== Sus scrofa AFG1L (AFG1 like ATPase) ==

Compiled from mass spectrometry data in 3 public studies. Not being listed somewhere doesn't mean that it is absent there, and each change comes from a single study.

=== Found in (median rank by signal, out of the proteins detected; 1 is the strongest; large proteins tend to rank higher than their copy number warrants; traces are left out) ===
• sperm — rank 1000 of 1800 (1 study)
• heart left ventricle — rank 2400 of 3500 (1 study)
• caudate nucleus — rank 3000 of 5100 (1 study)